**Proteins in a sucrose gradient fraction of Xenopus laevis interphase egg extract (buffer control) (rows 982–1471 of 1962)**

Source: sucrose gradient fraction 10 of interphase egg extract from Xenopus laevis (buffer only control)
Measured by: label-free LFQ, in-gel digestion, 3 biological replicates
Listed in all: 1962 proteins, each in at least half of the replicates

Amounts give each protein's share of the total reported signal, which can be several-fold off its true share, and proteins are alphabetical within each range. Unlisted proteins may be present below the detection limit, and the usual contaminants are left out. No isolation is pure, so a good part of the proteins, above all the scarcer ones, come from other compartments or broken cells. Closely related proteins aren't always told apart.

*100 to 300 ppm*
ras-related protein Rab-2A (A0A1L8FZ34)
Phosphatidylinositol-glycan biosynthesis class X protein (A0A1L8GCZ9)
ovostatin (A0A8J1LBQ8)
Mitochondrial Rho GTPase (A0A8J1M084)
AP complex subunit beta (A0A8J1ME92)
Zw10 protein (A8WH38)
ATP binding cassette subfamily D member 3 S homeolog isoform X3 (abcd3.S)
Medium-chain specific acyl-CoA dehydrogenase, mitochondrial (acadm.L)
Aminoacyl tRNA synthase complex-interacting multifunctional protein 2 (aimp2.L)
MGC52697 protein (aldh9a1.S)
dolichyl-phosphate beta-glucosyltransferase (alg5.S)
ATPase family AAA domain-containing protein 2 (atad2.S)
Guided entry of tail-anchored proteins factor (camlg.L)
DNA helicase (chd4.L)
MGC82295 protein (cox5b.2.L)
Cleavage and polyadenylation specificity factor subunit 2 (cpsf2)
Cysteine-rich with EGF-like domain protein 2-B (creld2-b)
MGC83125 protein (csnk2a2.L)
Casein kinase II subunit beta (csnk2b)
Cystatin (cst3.L)
Probable ATP-dependent RNA helicase DDX5 (ddx5.S)
O-acyltransferase (dgat1.L)
putative ATP-dependent RNA helicase DHX57 (dhx57.L)
ecdysoneless cell cycle regulator S homeolog isoform X1 (ecd.S)
enoyl-CoA hydratase (ehhadh.S)
Eukaryotic translation initiation factor 3 subunit H (eif3h)
ELAV-like protein 1-A (elavl1-a)
Tumor-associated calcium signal transducer 1 (epcam.L)
rRNA 2'-O-methyltransferase fibrillarin (fbl)
filamin-B isoform X1 (flnb.L)
Trifunctional purine biosynthetic protein adenosine-3 (gart.L)
MGC83560 protein (gca.L)
LOC733277 protein (krtcap3.L)
Lipase maturation factor 2 (lmf2)
E3 ubiquitin-protein ligase UBR4 isoform X1 (LOC108695960)
40S ribosomal protein S21 (LOC108700925)
Glycylpeptide N-tetradecanoyltransferase (LOC108702554)
anillin-like isoform X1 (LOC108714167)
Inositol 1,4,5-trisphosphate receptor (LOC108714625)
Leukotriene A-4 hydrolase (lta4h.L)
matrin-3 (matr3.S)
Cytochrome c oxidase subunit (MGC82428)
RCR-type E3 ubiquitin transferase (mycbp2.S)
NADH dehydrogenase [ubiquinone] 1 beta subcomplex subunit 6 (ndufb6.L)
Nucleoporin NUP42 (nup42)
Blastomere cadherin (P33152)
MGC83384 protein (pdap1.L)
MGC84241 protein (pgrmc2.L)
Deoxyribodipyrimidine photo-lyase (phr.L)
NADPH--cytochrome P450 reductase (por.S)
Peptidyl-prolyl cis-trans isomerase (ppic.L)
Proteasome activator complex subunit 4 (psme4)
Pumilio homolog 1 (pum1)
MGC81675 protein (Q6DDW1)
Uqcrc2 protein (Q6DE33)
DNA-directed RNA polymerase II subunit E (Q6PA38)
ATP binding cassette subfamily E member 1 S homeolog (Q7ZWZ3)
MGC52842 protein (Q7ZXU7)
RAB18 protein (rab18.S)
ribosomal protein S13 L homeolog isoform X1 (rps13.L)
RuvB-like helicase (ruvbl1.L)
Calcium-binding protein p26olf (s100a11.L)
MGC154930 protein (slc27a6.L)
Afadin- and alpha-actinin-binding protein A (ssx2ip-a)
double-stranded RNA-binding protein Staufen homolog 1 isoform X1 (stau1.S)
Spermatid perinuclear RNA-binding protein (strbp)
Small ubiquitin-related modifier 1-A (sumo1-a/sumo1-b)
thioredoxin-related transmembrane protein 1 isoform X2 (tmx1.S)
Ubiquitin-protein ligase E3A (ube3a.S)
RING-type E3 ubiquitin transferase (ube4a.L)
Uqcrc1 protein (uqcrc1.L)
Ubiquitin carboxyl-terminal hydrolase 16 (usp16)
Very low-density lipoprotein receptor (vldlr.S)
Vitellogenin B1 (vtg b1)
coiled-coil domain-containing protein 115 (XB5795058.S)
CAAX prenyl protease (zmpste24.L)

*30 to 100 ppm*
Aminopeptidase (A0A1L8ERY9)
pre-mRNA processing factor 6 L homeolog (A0A1L8ETB0)
serine/arginine-rich splicing factor 4 isoform X1 (A0A1L8EZK9)
Tetraspanin (A0A1L8F2X4)
DnaJ homolog subfamily C member 16 (A0A1L8FHP4)
myristoylated alanine-rich C-kinase substrate (A0A1L8G8S4)
5-3 exoribonuclease 1 (A0A1L8GAL1)
cytoskeleton-associated protein 5-A-like isoform X2 (A0A1L8GDM4)
Rab GDP dissociation inhibitor (A0A1L8GZG8)
Homeobox protein cut-like (A0A1L8H698)
UDP-glucuronic acid decarboxylase 1 (A0A1L8HGM0)
tRNA (uracil(54)-C(5))-methyltransferase (A0A1L8HQG2)
Transmembrane 9 superfamily member (A0A310TNP5)
Adenylate kinase 2, mitochondrial (A0A310UE25)
thioredoxin-disulfide reductase (A0A8J0PYE6)
Ryanodine receptor 1 (A0A8J0TL64)
DNA-directed RNA polymerase subunit beta (A0A8J0TUS0)
ly1 antibody reactive S homeolog isoform X1 (A0A8J0TWS1)
Ubiquitin carboxyl-terminal hydrolase 7 (A0A8J0TX76)
sarcolemmal membrane-associated protein isoform X1 (A0A8J0U5I7)
phosphoglucomutase 1 L homeolog isoform X1 (A0A8J0USN8)
Occludin (A0A8J0VK04)
AP-1 complex subunit gamma (A0A8J1KIC3)
two pore calcium channel protein 1 (A0A8J1KMS6)
striatin isoform X1 (A0A8J1KMX6)
Double-stranded RNA-binding protein Staufen homolog 2 (A0A8J1KVT6)
talin 2 S homeolog isoform X1 (A0A8J1LGB6)
Uncharacterized protein LOC734930 isoform X1 (A0A8J1LGD2)
Sorting nexin-2 (A0A8J1LIL8)
patatin-like phospholipase domain-containing protein 7 (A0A8J1LLF5)
Vesicle-fusing ATPase (A0A8J1LQF9)
very-long-chain enoyl-CoA reductase (A0A8J1MQ73)
LOC443636 protein (A1A5J6)
LOC100037147 protein (A2RV79)
Phosphatidylserine lipase ABHD16A (abhd16a.S)
Acad9-prov protein (acad9.S)
Long-chain specific acyl-CoA dehydrogenase, mitochondrial (acadl.L)
Acetyl-CoA acetyltransferase A, mitochondrial (acat1-a/acat1-b)
Aconitate hydratase, mitochondrial (aco2.S)
Acyl-coenzyme A oxidase (acox1.L)
long-chain-fatty-acid--CoA ligase 4 isoform X2 (acsl4.L)
Actin-related protein 3-A (actr3-a/actr3-b)
Disintegrin and metalloproteinase domain-containing protein 10 (adam10.L)
Protein ELYS (ahctf1)
apoptosis-inducing factor 1, mitochondrial isoform X1 (aifm1.L)
Akirin-2 (akirin2.S)
MGC68609 protein (akr1b1.S)
MGC131189 protein (aldh6a1.L)
THO complex subunit 4-B (alyref-b/alyref-a)
Anaphase-promoting complex subunit 2 (anapc2.L)
Anaphase-promoting complex subunit 4 (anapc4.L)
Anapc7-prov protein (anapc7.L)
ankyrin repeat and LEM domain-containing protein 2 isoform X1 (ankle2.L)
Anoctamin (ano1.L)
Annexin (anxa3.L)
aldehyde oxidase (aox1.L)
ADP-ribosylation factor 1 (arf1)
ADP ribosylation factor like GTPase 6 interacting protein 1 S homeolog (arl6ip1.S)
Armadillo repeat-containing protein 8 (armc8)
Actin-related protein 2/3 complex subunit 3-A (arpc3-a/arpc3-b)
ATPase family, AAA domain containing 2B L homeolog isoform X1 (atad2b.L)
Sodium/potassium-transporting ATPase subunit alpha-1 (atp1a1)
Calcium-transporting ATPase (atp2a3.L)
ATPase, H+ transporting, lysosomal accessory protein 1, gene 2 S homeolog precursor (atp6ap1.2.S)
V-type proton ATPase subunit H (atp6v1h.L)
ataxin 2 L homeolog isoform X1 (atxn2.L)
Lipid droplet-regulating VLDL assembly factor AUP1 (aup1)
beta-1,3-glucosyltransferase isoform X1 (b3glct.S)
Large proline-rich protein bag6-B (Bag6-b)
Endoplasmic reticulum transmembrane protein (bcap29.L)
Endoplasmic reticulum transmembrane protein (bcap29.S)
Inositol monophosphatase 3 (bpnt2)
inositol monophosphatase 3-like isoform X1 (bpnt2.L)
MGC81422 protein (bysl.S)
calcium-binding and coiled-coil domain-containing protein 2 (calcoco2.S)
calumenin isoform X1 (calu.S)
Calcium/calmodulin-dependent protein kinase type II delta chain (camk2d)
MGC83065 protein (cand1.L)
coiled-coil domain-containing protein 134 (ccdc134.L)
PAT complex subunit CCDC47 (ccdc47)
T-complex protein 1 subunit eta (cct7.S)
T-complex protein 1 subunit theta (cct8.S)
Cdc16-prov protein (cdc16.L)
cell division cycle protein 27 homolog (cdc27.S)
Threonylcarbamoyladenosine tRNA methylthiotransferase (cdkal1)
Cofilin-1-A (cfl1-a)
Chitinase domain-containing protein 1 (chid1)
Chloride channel protein (clcn5.L)
Clathrin heavy chain (cltc.S)
Clustered mitochondria protein homolog (cluh.L)
Coilin (coil)
Coatomer subunit alpha (copa.S)
Coatomer subunit epsilon (cope.L)
Cytochrome c oxidase subunit 6C (cox6c.S)
Carboxypeptidase D (cpd.L)
LOC495111 protein (cpsf3.L)
LOC100127263 protein (cpvl.L)
Cstf-64 protein (cstf2.L)
catenin alpha-1 (ctnna1.L)
Ctnnb1-prov protein (ctnnb1.S)
Cathepsin B (ctsb.L)
Dipeptidyl peptidase 1 (ctsc.L)
Cathepsin D (ctsd.S)
CUGBP Elav-like family member 1-A (cugbp1-a)
Cytochrome c, testis-specific (cyct)
MGC80550 protein (cyp2a6.3.L)
D-amino-acid oxidase L homeolog isoform X2 (dao.L)
Dbia protein (dbi.S)
MGC82243 protein (dctn3.L)
DNA damage-binding protein 1 (ddb1)
RNA helicase (ddx17.L)
ATP-dependent RNA helicase dhx29 (dhx29)
RNA helicase (dhx9.S)
dnaJ homolog subfamily C member 13 isoform X1 (dnajc13.L)
Developmentally-regulated GTP-binding protein 1 (drg1)
tRNA-dihydrouridine(47) synthase [NAD(P)(+)]-like (dus3l)
Cytoplasmic dynein 1 intermediate chain 2 (dync1i2.S)
early endosome antigen 1 isoform X1 (eea1.L)
LOC495305 protein (eef1e1.L)
Gc20-pending-prov protein (eif1b.S)
eukaryotic translation initiation factor 2B, subunit 3 gamma isoform X1 (eif2b3.L)
eukaryotic translation initiation factor 2B subunit delta L homeolog isoform X1 (eif2b4.L)
eIF-2B GDP-GTP exchange factor subunit epsilon (eif2b5.S)
Eukaryotic translation initiation factor 3 subunit C (eif3c.S)
MGC85107 protein (eif4e.L)
ELAV-like protein 2 (elavl2/elavl4)
ER membrane protein complex subunit 10 (emc10)
ER membrane protein complex subunit 2-A (emc2-a)
ER membrane protein complex subunit 2-B (emc2-b)
ER membrane protein complex subunit 8 (emc8.L)
endonuclease domain-containing 1 protein (endod1.L)
Endoplasmic reticulum-Golgi intermediate compartment protein 1 (ergic1)
Endoplasmic reticulum lectin 1 (erlec1)
Flavin-containing monooxygenase (fmo5.L)
RNA-binding protein fxr1-B (fxr1-b)
Polypeptide N-acetylgalactosaminyltransferase (galnt7.L)
GATA zinc finger domain containing 2A L homeolog (gatad2a.L)
glutamine amidotransferase-like class 1 domain-containing protein 3A, mitochondrial (gatd3alc.1.L)
eIF-2-alpha kinase activator GCN1 (gcn1.L)
LOC495935 protein (gde1.L)
gem-associated protein 6 isoform X1 (gemin6.L)
Guided entry of tail-anchored proteins factor 1 (get1.L)
mRNA export factor GLE1 (gle1.L)
Guanine nucleotide-binding protein G(i) subunit alpha-3 (gnai3)
Dihydroxyacetone phosphate acyltransferase (gnpat.S)
golgin A2 S homeolog isoform X1 (golga2.S)
Protein GOLM2 (golm2)
Aspartate aminotransferase (got2.S)
Glutathione peroxidase (gpx1.L)
Probable glutathione peroxidase 8-B (gpx8-b/gpx8-a)
GRAM domain containing 2B L homeolog (gramd2b.L)
G-rich RNA sequence binding factor 1 S homeolog (grsf1.S)
glutathione transferase (gsta1.S)
G2 and S-phase expressed 1 L homeolog (gtse1.L)
LOC494675 protein (hcfc1.S)
Hepatocyte growth factor-regulated tyrosine kinase substrate (hgs.L)
3-hydroxyisobutyryl-CoA hydrolase, mitochondrial (hibch)
Hnrpa0-prov protein (hnrnpa0.S)
Heterogeneous nuclear ribonucleoproteins A1 homolog (hnrnpa1)
heterogeneous nuclear ribonucleoprotein C (C1/C2) S homeolog isoform X1 (hnrnpc.S)
60 kDa heat shock protein, mitochondrial (hspd1.S)
10 kDa heat shock protein, mitochondrial (hspe1.S)
Interleukin enhancer-binding factor 3-A (ilf3-a)
MICOS complex subunit MIC60 (immt.L)
SOSS complex subunit C (inip)
integrator complex subunit 1 (ints1.L)
integrator complex subunit 2 S homeolog isoform X1 (ints2.S)
Integrator complex subunit 4 (ints4)
integrator complex subunit 5-like (ints5.S)
Integrator complex subunit 8 (ints8)
MGC52556 protein (ipo7.L)
E3 ubiquitin-protein ligase (itch.S)
protein ITPRID2 isoform X1 (itprid2.S)
Importin subunit alpha (kpna6.L)
Endoribonuclease LACTB2 (lactb2)
ribosomal biogenesis protein LAS1L (las1l.L)
LEM domain containing 3 S homeolog isoform X1 (lemd3.S)
Alanine--tRNA ligase (LOC100158432)
Pre-mRNA-processing factor 19 (LOC108697536)
carnitine O-palmitoyltransferase (LOC108697831)
Uncharacterized protein LOC108698339 (LOC108698339)
protein PRRC2B-like isoform X1 (LOC108698868)
kinectin isoform X1 (LOC108700468)
Uncharacterized protein LOC108701277 isoform X1 (LOC108701277)
microtubule-associated protein 1S (LOC108703717)
Uncharacterized protein LOC108704236 isoform X1 (LOC108704236)
reticulophagy regulator 3 (LOC108704325)
LOW QUALITY PROTEIN: uncharacterized protein LOC108705669 (LOC108705669)
AT-rich interactive domain-containing protein 1A (LOC108707477)
Uncharacterized protein LOC108707872 (LOC108707872)
Gamma-tubulin complex component (LOC108708438)
protein FAM162A isoform X1 (LOC108709281)
Calcium-transporting ATPase (LOC108709452)
serine/arginine-rich splicing factor 4 isoform X1 (LOC108709565)
syntaxin-binding protein 2 (LOC108711655)
threonine--tRNA ligase (LOC108712947)
vitellogenin-A1 (LOC108714181)
torsin-1A-interacting protein 1 isoform X1 (LOC108714363)
filamin-B-like (LOC108715054)
protein FAM98A (LOC108717829)
cleavage and polyadenylation specificity factor subunit 1-like isoform X1 (LOC108719780)
cathepsin L-like precursor (LOC113939961)
Protein TSSC4 (LOC495455)
MGC85411 protein (lsm6.L)
E3 ubiquitin-protein ligase listerin (ltn1.L)
microtubule-actin cross-linking factor 1 isoform X5 (macf1.S)
Meiosis regulator and mRNA stability factor 1 (marf1.S)
Mediator of RNA polymerase II transcription subunit 14 (med14.L)
Mediator of RNA polymerase II transcription subunit 26 (med26)
LRP chaperone MESD (mesd.L)
Methionine aminopeptidase 2 (metap2.S)
3beta-hydroxysteroid 3-dehydrogenase (MGC114978)
Derlin (MGC82342)
Uncharacterized protein LOC432265 isoform X1 (MGC83206)
MGC81800 protein (mgst3.S)
melanoma inhibitory activity protein 2 isoform X1 (mia2.L)
transport and Golgi organization protein 1 homolog isoform X1 (mia3.L)
transport and Golgi organization protein 1 homolog isoform X1 (mia3.S)
Malectin-B (mlec-b)
Serine/threonine-protein kinase TOR (mtor.L)
Major vault protein (mvp.L)
myb-binding protein 1A-like protein (mybbp1a.L)
myelin expression factor 2 isoform X1 (myef2.S)
myosin-11 isoform X1 (myh11.L)
N-terminal amino-acid N(alpha)-acetyltransferase NatA (naa10.S)
N-alpha-acetyltransferase 35, NatC auxiliary subunit (naa35.L)
N-alpha-acetyltransferase 35, NatC auxiliary subunit (naa35.S)
Glutamine-dependent NAD(+) synthetase (nadsyn1.L)
MGC81154 protein (nat8.S)
neuroblastoma-amplified sequence isoform X1 (nbas.L)
Neurochondrin (ncdn)
MGC80253 protein (ndufa4.L)
NADH dehydrogenase [ubiquinone] 1 beta subcomplex subunit 4 (ndufb4.L)
NADH dehydrogenase [ubiquinone] 1 subunit C2 (ndufc2.S)
NADH dehydrogenase [ubiquinone] iron-sulfur protein 3, mitochondrial (ndufs3.S)
NADH dehydrogenase [ubiquinone] flavoprotein 1, mitochondrial (ndufv1.L)
nectin-2beta isoform X1 (nectin2.S)
RNA-binding protein NOB1 (nob1.S)
Nucleolar protein 6 (nol6)
non-POU domain containing, octamer binding L homeolog (nono.L)
XNop56 protein (nop56.L)
NAD(P)H dehydrogenase, quinone 1 L homeolog isoform X1 (nqo1.L)
MGC83926 protein (nup37.L)
LOC503675 protein (nup50.S)
nucleoporin 62kDa L homeolog isoform X1 (nup62.L)
Nup88B protein (nup88.S)
nuclear RNA export factor 1 (nxf1.L)
procollagen-proline 3-dioxygenase (p3h3.S)
Maternal B9.15 protein (P40745)
Heterogeneous nuclear ribonucleoprotein A2 homolog 1 (P51989)
Nucleoside diphosphate kinase A2 (P70011)
Pa2g4 protein (pa2g4.S)
Polyadenylate-binding protein 2-B (pabpn1-b/pabpn1-a)
Lissencephaly-1 homolog (pafah1b1)
Pyruvate carboxylase (pc.L)
ATP-dependent 6-phosphofructokinase (pfkm.L)
Phosphoglycerate mutase (pgam1.S)
GPI ethanolamine phosphate transferase 3 (pigo.L)
phosphatidylinositol glycan anchor biosynthesis class U protein (pigu.L)
Pyruvate kinase (pklr.L)
Phospholipase B-like (plbd2.L)
5'-3' exonuclease PLD3 (pld3)
Perilipin (plin2.L)
Perilipin (plin2.S)
GDP-fucose protein O-fucosyltransferase 2 (pofut2.S)
protein O-glucosyltransferase 1 isoform X1 (poglut1.L)
DNA-directed RNA polymerase subunit (polr1a.L)
DNA-directed RNA polymerases I and III subunit RPAC1 (polr1c.L)
DNA-directed RNA polymerase III subunit RPC3 (polr3c.S)
polymerase (RNA) III (DNA directed) polypeptide G (32kD) L homeolog isoform X1 (polr3g.L)
DNA-directed RNA polymerase subunit (polr3k.S)
cAMP-dependent protein kinase type II-alpha regulatory subunit (prkar2a.S)
Protein arginine N-methyltransferase 5 (prmt5)
pre-mRNA processing factor 4 L homeolog isoform X1 (prpf4.L)
MGC82894 protein (psmd3.S)
26S proteasome non-ATPase regulatory subunit 5 (psmd5.L)
Pentraxin fusion protein (pxn1)
Alpha-1,4 glucan phosphorylase (pygl.S)
Rcn1 protein (Q0IHA0)
MGC114910 protein (Q4V7Z2)
MGC115168 protein (Q52KT0)
MGC114718 protein (Q52KX1)
MGC115014 protein (Q566I2)
MGC114731 protein (Q58E25)
Anaphase-promoting complex subunit 10 (Q5HZC0)
eIF4G-related protein NAT1 (Q5KTT8)
MGC81833 protein (Q641E8)
Annexin (Q641H0)
aldehyde dehydrogenase (NAD(+)) (Q66J16)
Serine/threonine-protein kinase RIO3 (Q6DCR3)
Hnrph2 protein (Q6DD57)
Glycine--tRNA ligase (Q6DEA1)
GDP-mannose 4,6-dehydratase (Q6GPT8)
Cytochrome c oxidase subunit 5A, mitochondrial (Q6IP26)
NADH dehydrogenase [ubiquinone] 1 alpha subcomplex subunit 10, mitochondrial (Q6NTQ9)
MGC68681 protein (Q6P7I8)
Ferritin light chain, oocyte isoform (Q7SXA5)
MGC64545 protein (Q7SYR9)
MGC69122 protein (Q7T0N9)
Dihydrolipoyl dehydrogenase (Q7T0W0)
Acaa2-prov protein (Q7ZTL1)
Cyc1-prov protein (Q7ZX80)
Ras-related protein Rab-4 (Q7ZXI8)
Gorasp2 protein (Q7ZYD0)
Phosphoglycerate kinase (Q7ZYH7)
Nuclear factor 7, ovary (Q91431)
Cell division control protein 42 homolog (Q9DDV6)
rab11 family-interacting protein 1 (rab11fip1.S)
ras-related protein Rab-5A isoform X1 (rab5a.S)
ras-related protein Rab-5C (rab5c.L)
Rae1 protein homolog (rae1.L)
RAN binding protein 1 L homeolog isoform X1 (ranbp1.L)
E3 SUMO-protein ligase RanBP2 (ranbp2.S)
Ran-binding protein 9 (ranbp9)
MGC52864 protein (rbm14.L)
Roquin-1 (rc3h1)
Protein RCC2 homolog (rcc2)
RECQL4-helicase-like protein (recql4.L)
Receptor expression-enhancing protein (reep4.L)
MGC81391 protein (rfc2.L)
MGC115007 protein (rfc3.L)
LOC100174798 protein (rint1.L)
Replication protein A 70 kDa DNA-binding subunit (rpa1)
RNA polymerase II-associated protein 3 (rpap3)
ribose-5-phosphate isomerase (rpia.L)
60S ribosomal protein L32 (rpl32.S)
RNA 3-terminal-phosphate cyclase (ATP) (rtca.L)
sal-like protein 4 isoform X1 (sall4.L)
MGC53679 protein (sart1.S)
Secretory carrier-associated membrane protein (scamp5.1.L)
sec1 family domain-containing protein 2 isoform X1 (scfd2.L)
Succinate dehydrogenase [ubiquinone] flavoprotein subunit A, mitochondrial (sdha-a)
Translocation protein SEC62 (sec62.S)
Nucleoporin SEH1-A (seh1l-a/seh1l-b)
sentrin-specific protease 3 isoform X1 (senp3.S)
protein-histidine N-methyltransferase (setd3.S)
splicing factor, proline- and glutamine-rich isoform X1 (sfpq.S)
Serine hydroxymethyltransferase (shmt1.L)
Superkiller complex protein 8 (skic8)
Choline transporter-like protein 2 (slc44a2)
ISWI protein (smarca5.S)
Structural maintenance of chromosomes protein 3 (smc3)
Sphingomyelin phosphodiesterase 4 (smpd4)
U5 small nuclear ribonucleoprotein 200 kDa helicase (snrnp200.L)
MGC64565 protein (snrnp40.L)
U1 small nuclear ribonucleoprotein A (snrpa)
Sorting nexin-1 (snx1.L)
Sorting nexin-1 (snx1.S)
O-acyltransferase (soat1.S)
Superoxide dismutase [Cu-Zn] A (sod1-a)
MGC69117 protein (spats2.S)
spectrin alpha chain, non-erythrocytic 1 isoform X5 (sptan1.L)
Spectrin beta chain (sptbn1.L)
MGC81520 protein (sptlc1.L)
serine palmitoyltransferase 2 isoform X1 (sptlc2.L)
Signal recognition particle subunit SRP68 (srp68.L)
Signal recognition particle subunit SRP72 (srp72.S)
signal recognition particle receptor subunit alpha (srpra.L)
Signal recognition particle receptor subunit beta (srprb.S)
Translocon-associated protein subunit alpha (ssr1.S)
Translocon-associated protein subunit gamma (ssr3.L)
Suppressor of tumorigenicity 14 protein homolog (st14.L)
stomatin like 2 L homeolog isoform X1 (stoml2.L)
MGC130995 protein (stx4.L)
syntaxin-binding protein 3 (stxbp3.S)
SUN domain-containing protein 1 isoform X1 (sun1.S)
FACT complex subunit SPT16 (supt16h)
synaptotagmin like 2 S homeolog isoform X2 (sytl2.S)
Tbl2-prov protein (tbl2.L)
Tudor domain-containing protein 3 (tdrd3.S)
THO complex subunit 5 homolog A (thoc5-a)
MGC68785 protein (tkt.L)
Tmem33-prov protein (tmem33.L)
transmembrane protein 9B (tmem9b.S)
Lamina associated polypeptide 2 (tmpo.S)
dolichyl-phosphate-mannose--protein mannosyltransferase (tmtc3.L)
Transmembrane and ubiquitin-like domain-containing protein 1 (tmub1)
Txndc10b protein (tmx3.L)
DNA topoisomerase (top3b.L)
Tumor protein p53-inducible protein 11 (tp53i11.L)
Nucleoprotein TPR (tpr)
transformer 2 beta homolog L homeolog (tra2b.L)
tRNA (adenine(58)-N(1))-methyltransferase non-catalytic subunit TRM6 (trmt6.L)
tRNA (adenine(58)-N(1))-methyltransferase non-catalytic subunit TRM6 (trmt6.S)
tRNA (adenine(58)-N(1))-methyltransferase catalytic subunit TRMT61A (trmt61a.L)
Tubulin alpha chain (tubal3.S)
Tyrp1-prov protein (tyrp1.L)
ubinuclein-2 isoform X1 (ubn2.L)
Ubiquitin carboxyl-terminal hydrolase (uchl5.S)
UTP--glucose-1-phosphate uridylyltransferase (ugp2.L)
Ubiquitin carboxyl-terminal hydrolase (usp14.S)
Ubiquitin carboxyl-terminal hydrolase (usp5.S)
Protein VAC14 homolog (vac14)
Prefoldin subunit 3 (vbp1.L)
vesicle transport through interaction with t-SNAREs homolog 1B (vti1b.S)
WD repeat-containing protein 1-A (wdr1-a)
WD repeat-containing protein 18 (wdr18)
WD repeat-containing protein 26 (wdr26.S)
WD repeat-containing protein 91 (wdr91.L)
wolframin isoform X1 (wfs1.S)
protein Wiz isoform X1 (wiz.L)
Protein wntless homolog A (wls-a)
LOC431836 protein (XB22063322.L)
Uncharacterized protein LOC414660 (XB5765006.S)
5-3 exoribonuclease (xrn2.L)
Protein ZAR1-like 1.L (zar1l.L)
zinc finger CCCH-type containing 11A S homeolog isoform X1 (zc3h11a.S)
Zinc finger CCCH domain-containing protein 15 (zc3h15)
Zinc finger protein-like 1 (zfpl1)
Zinc finger RNA-binding protein (zfr)
zinc finger protein 318 isoform X1 (znf318.S)
DBIRD complex subunit ZNF326 isoform X1 (znf326.L)
MGC82778 protein (znrd2.L)
XlZPA protein (zp2.L)